## A0A384MR07 (Non-specific serine/threonine protein kinase) in Homo sapiens

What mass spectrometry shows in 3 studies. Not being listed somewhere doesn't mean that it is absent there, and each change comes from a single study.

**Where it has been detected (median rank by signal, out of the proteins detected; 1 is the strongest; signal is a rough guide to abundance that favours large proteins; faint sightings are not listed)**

• T24 cells; #1800 of 5700 (1 study)
• blood platelets; #1700 of 4100 (1 study)
• LM2 cells; #3100 of 7100 (1 study)